Proteins in styrene-maleic acid-resistant membrane fragments from human Jurkat T cells (rows 1–186 of 1491)

Styrene-maleic acid (SMA) copolymer solubilizes most membrane proteins into small nanodiscs, but raft-type proteins such as GPI-anchored proteins and Src-family kinases stay in large membrane fragments enriched in cholesterol and saturated lipids. Here those SMA-resistant fragments were sedimented from Jurkat cells, a human T-cell leukaemia line, and profiled by label-free mass spectrometry.

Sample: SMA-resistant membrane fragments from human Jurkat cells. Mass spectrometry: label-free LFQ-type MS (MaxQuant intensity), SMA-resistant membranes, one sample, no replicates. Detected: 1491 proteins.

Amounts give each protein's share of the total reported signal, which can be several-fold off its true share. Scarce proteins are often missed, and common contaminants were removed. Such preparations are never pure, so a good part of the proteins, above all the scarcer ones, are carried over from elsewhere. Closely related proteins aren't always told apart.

| rank | symbol | description | share (%) | known location |
| --- | --- | --- | --- | --- |
| 1 | LCK | Tyrosine-protein kinase Lck | 16 | cell membrane and cytoplasm |
| 2 | STOML2 | Stomatin-like protein 2, mitochondrial | 7.9 | cell membrane and mitochondrion |
| 3 | GNAI2 | Guanine nucleotide-binding protein G(i) subunit alpha-2 | 6.5 | cytoplasm and cytoskeleton |
| 4 | MT-CO2 | Cytochrome c oxidase subunit 2 | 5.8 | mitochondrion |
| 5 | COX5A | Cytochrome c oxidase subunit 5A, mitochondrial | 4.4 | mitochondrion |
| 6 | COX4I1 | Cytochrome c oxidase subunit 4 isoform 1, mitochondrial | 3.6 | mitochondrion |
| 7 | H2BC15/H2BC9/H2BC14/… | Histone H2B type 1-N | 3 | nucleus and chromosome |
| 8 | ACTG1 | Actin, cytoplasmic 2 | 2.9 | cytoplasm and cytoskeleton |
| 9 | H2AC14/H2AC12/H2AC7/… | Histone H2A type 1-J | 2.7 | nucleus and chromosome |
| 10 | H4C1 | Histone H4 | 2.6 | nucleus and chromosome |
| 11 | LAMTOR1 | Ragulator complex protein LAMTOR1 | 1.5 | lysosome and late endosome membrane |
| 12 | COX5B | Cytochrome c oxidase subunit 5B, mitochondrial | 1.2 | mitochondrion |
| 13 | TUBB4B | Tubulin beta-4B chain | 1.1 | cytoplasm and cytoskeleton |
| 14 | TUBA1B | Tubulin alpha-1B chain | 1 | cytoplasm and cytoskeleton |
| 15 | SLC25A6 | ADP/ATP translocase 3 | 0.89 | mitochondrion and membrane |
| 16 | NNT | NAD(P) transhydrogenase, mitochondrial | 0.85 | mitochondrion |
| 17 | VDAC1 | Non-selective voltage-gated ion channel VDAC1 | 0.78 | mitochondrion and cell membrane |
| 18 | COX7A2 | Cytochrome c oxidase subunit 7A2, mitochondrial | 0.66 | mitochondrion |
| 19 | COX6C | Cytochrome c oxidase subunit 6C | 0.57 | mitochondrion |
| 20 | GAPDH | Glyceraldehyde-3-phosphate dehydrogenase | 0.56 | cytoplasm and cytosol |
| 21 | HSPA8 | Heat shock cognate 71 kDa protein | 0.55 | cytoplasm and melanosome |
| 22 | PLGRKT | Plasminogen receptor (KT) | 0.54 | cell membrane |
| 23 | HSP90AB1 | Heat shock protein HSP 90-beta | 0.51 | cytoplasm and melanosome |
| 24 | PKM | Pyruvate kinase PKM | 0.5 | cytoplasm and nucleus |
| 25 | TUBB | Tubulin beta chain | 0.48 | cytoplasm and cytoskeleton |
| 26 | CD48 | CD48 antigen | 0.47 | cell membrane and membrane raft |
| 27 | ENO1 | Alpha-enolase | 0.43 | cytoplasm and cell membrane |
| 28 | SLC25A5 | ADP/ATP translocase 2 | 0.42 | mitochondrion and membrane |
| 29 | RAP2B | Ras-related protein Rap-2b | 0.42 | recycling endosome membrane |
| 30 | EEF1A1/EEF1A1P5 | Elongation factor 1-alpha 1 | 0.42 | cytoplasm and nucleus |
| 31 | PGK1 | Phosphoglycerate kinase 1 | 0.41 | cytoplasm and cytosol |
| 32 | PPIA | Peptidyl-prolyl cis-trans isomerase A | 0.38 | cytoplasm and secreted |
| 33 | ACTC1/ACTA2/ACTG2 | Actin, alpha cardiac muscle 1 | 0.37 | cytoplasm and cytoskeleton |
| 34 | HSPD1 | 60 kDa heat shock protein, mitochondrial | 0.37 | mitochondrion |
| 35 | GNAI3 | Guanine nucleotide-binding protein G(i) subunit alpha-3 | 0.37 | cytoplasm and cell membrane |
| 36 | BST2 | Bone marrow stromal antigen 2 | 0.35 | Golgi and cell membrane |
| 37 | CYB5B | Cytochrome b5 type B | 0.34 | mitochondrion |
| 38 | MYH9 | Myosin-9 | 0.34 | cytoplasm and cytoskeleton |
| 39 | LCP1 | Plastin-2 | 0.33 | cytoplasm and cytoskeleton |
| 40 | H3C1 | Histone H3.1 | 0.32 | nucleus and chromosome |
| 41 | H1-5 | Histone H1.5 | 0.32 | nucleus and chromosome |
| 42 | GNAS | Guanine nucleotide-binding protein G(s) subunit alpha isoforms XLas | 0.26 | cell membrane and apical cell membrane |
| 43 | NDUFB8 | NADH dehydrogenase [ubiquinone] 1 beta subcomplex subunit 8, mitochondrial | 0.25 | mitochondrion |
| 44 | MYO1G | Unconventional myosin-Ig | 0.24 | cell membrane and cell projection |
| 45 | NDUFA13 | NADH dehydrogenase [ubiquinone] 1 alpha subcomplex subunit 13 | 0.23 | mitochondrion and nucleus |
| 46 | FABP5 | Fatty acid-binding protein 5 | 0.22 | cytoplasm and nucleus |
| 47 | PFN1 | Profilin-1 | 0.22 | cytoplasm and cytoskeleton |
| 48 | H1-4 | Histone H1.4 | 0.22 | nucleus and chromosome |
| 49 | VDAC2 | Non-selective voltage-gated ion channel VDAC2 | 0.22 | mitochondrion and membrane |
| 50 | TMEM256 | Transmembrane protein 256 | 0.22 | membrane |
| 51 | EEF2 | Elongation factor 2 | 0.21 | cytoplasm and nucleus |
| 52 | MTCH2 | Mitochondrial carrier homolog 2 | 0.21 | mitochondrion |
| 53 | MYADM | Myeloid-associated differentiation marker | 0.21 | membrane |
| 54 | HSP90AA1 | Heat shock protein HSP 90-alpha | 0.2 | nucleus and cytoplasm |
| 55 | B4DLN1 | Mitochondrial dicarboxylate carrier | 0.2 |  |
| 56 | CD47 | Leukocyte surface antigen CD47 | 0.19 | cell membrane |
| 57 | NCL | Nucleolin | 0.19 | nucleus and nucleolus |
| 58 | FYN | Tyrosine-protein kinase Fyn | 0.19 | cytoplasm and nucleus |
| 59 | ALDOA | Fructose-bisphosphate aldolase A | 0.19 | cytoplasm and myofibril |
| 60 | RPS27A | Ubiquitin-ribosomal protein eS31 fusion protein | 0.19 | cytoplasm and nucleus |
| 61 | PRDX1 | Peroxiredoxin-1 | 0.18 | cytoplasm and melanosome |
| 62 | NPM1 | Nucleophosmin | 0.18 | nucleus and nucleolus |
| 63 | SIRPG | Signal-regulatory protein gamma | 0.17 | membrane |
| 64 | SDCBP | Syntenin-1 | 0.17 | cell junction and focal adhesion |
| 65 | PHB1 | Prohibitin 1 | 0.17 | mitochondrion and nucleus |
| 66 | THY1 | Thy-1 membrane glycoprotein | 0.17 | cell membrane |
| 67 | FLNB | Filamin-B | 0.16 | cytoplasm and cell cortex |
| 68 | CFL1 | Cofilin-1 | 0.16 | nucleus and cytoplasm |
| 69 | DIABLO | Diablo IAP-binding mitochondrial protein | 0.15 | mitochondrion and cytoplasm |
| 70 | B4DKV4 | cDNA FLJ60647, highly similar to Keratin, type II cytoskeletal 6B | 0.14 |  |
| 71 | LMTK2 | Serine/threonine-protein kinase LMTK2 | 0.14 | membrane |
| 72 | NDUFB9 | NADH dehydrogenase [ubiquinone] 1 beta subcomplex subunit 9 | 0.14 | mitochondrion |
| 73 | FLNA | Filamin-A | 0.13 | cytoplasm and cell cortex |
| 74 | HNRNPA2B1 | Heterogeneous nuclear ribonucleoproteins A2/B1 | 0.13 | nucleus and nucleoplasm |
| 75 | CORO1A | Coronin-1A | 0.13 | cytoplasm and cytoskeleton |
| 76 | HNRNPK | Heterogeneous nuclear ribonucleoprotein K | 0.13 |  |
| 77 | RPSA | Small ribosomal subunit protein uS2 | 0.13 | cell membrane and cytoplasm |
| 78 | HSPA5 | Endoplasmic reticulum chaperone BiP | 0.13 | endoplasmic reticulum and melanosome |
| 79 | H2AX/H2AC1 | Histone H2AX | 0.13 | nucleus and chromosome |
| 80 | VCP | Transitional endoplasmic reticulum ATPase | 0.13 | cytoplasm and cytosol |
| 81 | NDUFB4 | NADH dehydrogenase [ubiquinone] 1 beta subcomplex subunit 4 | 0.12 | mitochondrion |
| 82 | HNRNPU | Heterogeneous nuclear ribonucleoprotein U | 0.12 | nucleus and chromosome |
| 83 | SLC25A24 | Mitochondrial adenyl nucleotide antiporter SLC25A24 | 0.12 | mitochondrion |
| 84 | I1SRC5 | UBE2L3/KRAS fusion protein | 0.12 |  |
| 85 | H2BC21/H2BC3/H2BC17/… | Histone H2B type 2-E | 0.12 | nucleus and chromosome |
| 86 | GSTP1 | Glutathione S-transferase P | 0.11 | cytoplasm and mitochondrion |
| 87 | ATP5F1B | ATP synthase F(1) complex subunit beta, mitochondrial | 0.11 | mitochondrion |
| 88 | RSPRY1 | RING finger and SPRY domain-containing protein 1 | 0.11 | secreted |
| 89 | LDHA | L-lactate dehydrogenase A chain | 0.11 | cytoplasm |
| 90 | LGALS9 | Galectin-9 | 0.11 | cytoplasm and nucleus |
| 91 | RAB6A | Ras-related protein Rab-6A | 0.11 | Golgi and cytoplasmic vesicle |
| 92 | NDUFB5 | NADH dehydrogenase [ubiquinone] 1 beta subcomplex subunit 5, mitochondrial | 0.11 | mitochondrion |
| 93 | HSPE1 | 10 kDa heat shock protein, mitochondrial | 0.11 | mitochondrion |
| 94 | LMNB1 | Lamin-B1 | 0.1 | nucleus |
| 95 | ATP1A1 | Sodium/potassium-transporting ATPase subunit alpha-1 | 0.1 | cell membrane and basolateral cell membrane |
| 96 | MBOAT7 | Membrane-bound acylglycerophosphatidylinositol O-acyltransferase MBOAT7 | 0.1 | endoplasmic reticulum |
| 97 | HNRNPC | Heterogeneous nuclear ribonucleoprotein C | 0.1 |  |
| 98 | MSN | Moesin | 0.1 | cell membrane and cytoplasm |
| 99 | COX7C | Cytochrome c oxidase subunit 7C, mitochondrial | 0.098 | mitochondrion |
| 100 | UBA1 | Ubiquitin-like modifier-activating enzyme 1 | 0.097 | cytoplasm and mitochondrion |
| 101 | ANXA2/ANXA2P2 | Annexin A2 | 0.096 | secreted and extracellular space |
| 102 | ELOVL5 | Very long chain fatty acid elongase 5 | 0.096 | endoplasmic reticulum and cell projection |
| 103 | SPTBN1 | Spectrin beta chain, non-erythrocytic 1 | 0.096 | cytoplasm and cytoskeleton |
| 104 | ATP5F1A | ATP synthase F(1) complex subunit alpha, mitochondrial | 0.096 | mitochondrion and cell membrane |
| 105 | PHB2 | Prohibitin-2 | 0.096 | mitochondrion and cytoplasm |
| 106 | LDHB | L-lactate dehydrogenase B chain | 0.094 | cytoplasm and mitochondrion |
| 107 | RAP2C | Ras-related protein Rap-2c | 0.09 | cytoplasm and recycling endosome membrane |
| 108 | HNRNPH1 | Heterogeneous nuclear ribonucleoprotein H | 0.09 | nucleus and nucleoplasm |
| 109 | SPTAN1 | Spectrin alpha chain, non-erythrocytic 1 | 0.09 | cytoplasm and cytoskeleton |
| 110 | MYO3A | Myosin-IIIa | 0.088 | cytoplasm and cytoskeleton |
| 111 | PTPRC | Receptor-type tyrosine-protein phosphatase C | 0.088 | cell membrane and membrane raft |
| 112 | ANXA1 | Annexin A1 | 0.087 | nucleus and cytoplasm |
| 113 | DKFZp686J1372 | Epididymis luminal protein 189 | 0.087 |  |
| 114 | NDUFB10 | NADH dehydrogenase [ubiquinone] 1 beta subcomplex subunit 10 | 0.087 | mitochondrion |
| 115 | S100A9 | Protein S100-A9 | 0.087 | secreted and cytoplasm |
| 116 | PI16 | Peptidase inhibitor 16 | 0.086 | secreted |
| 117 | HNRNPA1 | Heterogeneous nuclear ribonucleoprotein A1 | 0.084 | nucleus and cytoplasm |
| 118 | RTN4RL2 | Reticulon-4 receptor-like 2 | 0.083 | cell membrane and membrane raft |
| 119 | TFRC | Transferrin receptor protein 1 | 0.083 | cell membrane and melanosome |
| 120 | RAB2A | Ras-related protein Rab-2A | 0.082 | endoplasmic reticulum and melanosome |
| 121 | HNRNPM | Heterogeneous nuclear ribonucleoprotein M | 0.082 | nucleus and nucleolus |
| 122 | HMGB1/HMGB1P1 | High mobility group protein B1 | 0.081 | nucleus and chromosome |
| 123 | TUBB8 | Tubulin beta-8 chain | 0.081 | cytoplasm and cytoskeleton |
| 124 | RAB1B/RAB1C | Ras-related protein Rab-1B | 0.078 | cytoplasm and membrane |
| 125 | CCNY | Cyclin-Y | 0.078 | cell membrane and nucleus |
| 126 | RPS3A | Small ribosomal subunit protein eS1 | 0.078 | cytoplasm and nucleus |
| 127 | ARHGDIB | Rho GDP-dissociation inhibitor 2 | 0.078 | cytoplasm and cytosol |
| 128 | NDUFB6 | NADH dehydrogenase [ubiquinone] 1 beta subcomplex subunit 6 | 0.077 | mitochondrion |
| 129 | RPLP2 | Large ribosomal subunit protein P2 | 0.076 |  |
| 130 | SLC3A2 | Amino acid transporter heavy chain SLC3A2 | 0.074 | apical cell membrane and cell membrane |
| 131 | CCT3 | T-complex protein 1 subunit gamma | 0.074 | cytoplasm |
| 132 | PGAM1 | Phosphoglycerate mutase 1 | 0.074 |  |
| 133 | RPS3 | Small ribosomal subunit protein uS3 | 0.073 | cytoplasm and nucleus |
| 134 | TKT | Transketolase | 0.072 |  |
| 135 | SEPTIN9 | Septin-9 | 0.072 | cytoplasm and cytoskeleton |
| 136 | CLTC | Clathrin heavy chain 1 | 0.072 | cytoplasmic vesicle membrane and membrane |
| 137 | CCT2 | T-complex protein 1 subunit beta | 0.072 | cytoplasm |
| 138 | ULBP2/RAET1G/RAET1L | UL16-binding protein 2 | 0.071 | cell membrane and endoplasmic reticulum |
| 139 | HSPB1 | Heat shock protein beta-1 | 0.07 | cytoplasm and nucleus |
| 140 | LYZ | Lysozyme C | 0.07 | secreted |
| 141 | RFTN1 | Raftlin | 0.07 | cell membrane and cytoplasm |
| 142 | EEF1G | Elongation factor 1-gamma | 0.068 |  |
| 143 | H1-2 | Histone H1.2 | 0.067 | nucleus and chromosome |
| 144 | FLOT2 | Flotillin-2 | 0.066 | cell membrane and membrane |
| 145 | PAICS | Bifunctional phosphoribosylaminoimidazole carboxylase/phosphoribosylaminoimidazole succinocarboxamide synthetase | 0.065 |  |
| 146 | CD81 | CD81 antigen | 0.065 | cell membrane and basolateral cell membrane |
| 147 | VIM | Vimentin | 0.065 | cytoplasm and cytoskeleton |
| 148 | GNAQ | Guanine nucleotide-binding protein G(q) subunit alpha | 0.065 | cell membrane and Golgi |
| 149 | CCT6A | T-complex protein 1 subunit zeta | 0.064 | cytoplasm |
| 150 | H2AZ2/H2AZ1 | Histone H2A.V | 0.063 | nucleus and chromosome |
| 151 | YWHAZ | 14-3-3 protein zeta/delta | 0.062 | cytoplasm and melanosome |
| 152 | MFGE8 | Lactadherin | 0.061 | membrane and secreted |
| 153 | NDUFA8 | NADH dehydrogenase [ubiquinone] 1 alpha subcomplex subunit 8 | 0.06 | mitochondrion |
| 154 | HM13 | Signal peptide peptidase | 0.06 | endoplasmic reticulum and membrane |
| 155 | CCT8 | T-complex protein 1 subunit theta | 0.06 | cytoplasm and cytoskeleton |
| 156 | PAG1 | Phosphoprotein associated with glycosphingolipid-enriched microdomains 1 | 0.059 | cell membrane |
| 157 | LAT | Linker for activation of T-cells family member 1 | 0.059 | cell membrane |
| 158 | NRAS | GTPase NRas | 0.059 | cell membrane and Golgi |
| 159 | ARG1 | Arginase-1 | 0.058 | cytoplasm and cytoplasmic granule |
| 160 | LMAN1 | Protein ERGIC-53 | 0.058 | endoplasmic reticulum and Golgi |
| 161 | EBP | 3-beta-hydroxysteroid-Delta(8),Delta(7)-isomerase | 0.058 | endoplasmic reticulum and nucleus |
| 162 | GNA15 | Guanine nucleotide-binding protein subunit alpha-15 | 0.058 |  |
| 163 | NME2 | Nucleoside diphosphate kinase B | 0.057 | cytoplasm and cell projection |
| 164 | NDUFA9 | NADH dehydrogenase [ubiquinone] 1 alpha subcomplex subunit 9, mitochondrial | 0.057 | mitochondrion |
| 165 | RPL4 | Large ribosomal subunit protein uL4 | 0.056 | cytoplasm |
| 166 | CCT5 | T-complex protein 1 subunit epsilon | 0.055 | cytoplasm and cytoskeleton |
| 167 | STIP1 | Stress-induced-phosphoprotein 1 | 0.055 | cytoplasm and nucleus |
| 168 | CALR | Calreticulin | 0.054 | endoplasmic reticulum and cytoplasm |
| 169 | XRCC6 | X-ray repair cross-complementing protein 6 | 0.054 | nucleus and chromosome |
| 170 | AZGP1 | Zinc-alpha-2-glycoprotein | 0.054 | secreted |
| 171 | RASAL3 | RAS protein activator like-3 | 0.054 | cytoplasm and cell cortex |
| 172 | RAN | GTP-binding nuclear protein Ran | 0.053 | nucleus and cytoplasm |
| 173 | ACTB | Actin, cytoplasmic 1 | 0.052 | cytoplasm and cytoskeleton |
| 174 | H2AC4/H2AC25/H2AC6 | Histone H2A type 1-B/E | 0.051 | nucleus and chromosome |
| 175 | RPL7 | Large ribosomal subunit protein uL30 | 0.051 | cytoplasm |
| 176 | RPS17 | Small ribosomal subunit protein eS17 | 0.051 | cytoplasm and nucleus |
| 177 | VDAC3 | Non-selective voltage-gated ion channel VDAC3 | 0.051 | mitochondrion and membrane |
| 178 | GNB1 | Guanine nucleotide-binding protein G(I)/G(S)/G(T) subunit beta-1 | 0.05 |  |
| 179 | NDUFB1 | NADH dehydrogenase [ubiquinone] 1 beta subcomplex subunit 1 | 0.05 | mitochondrion |
| 180 | IGK@ | IGK@ protein | 0.049 |  |
| 181 | SNAP23 | Synaptosomal-associated protein 23 | 0.049 | cell membrane and synapse |
| 182 | CLIC1 | Chloride intracellular channel protein 1 | 0.048 | nucleus and cytoplasm |
| 183 | RPLP1 | Large ribosomal subunit protein P1 | 0.048 |  |
| 184 | DERL2 | Derlin-2 | 0.048 | endoplasmic reticulum |
| 185 | RAB21 | Ras-related protein Rab-21 | 0.047 | endoplasmic reticulum and Golgi |
| 186 | LGR4 | Leucine-rich repeat-containing G-protein coupled receptor 4 | 0.047 | cell membrane |

The T-cell Src-family kinase LCK dominates the list, consistent with its known partition into raft-like membranes; G-protein alpha subunits GNAI2, GNAI3 and GNAS and the GPI-anchored CD48 are also prominent. Mitochondrial membrane proteins, notably cytochrome c oxidase subunits and stomatin-like protein 2, are strongly represented as well.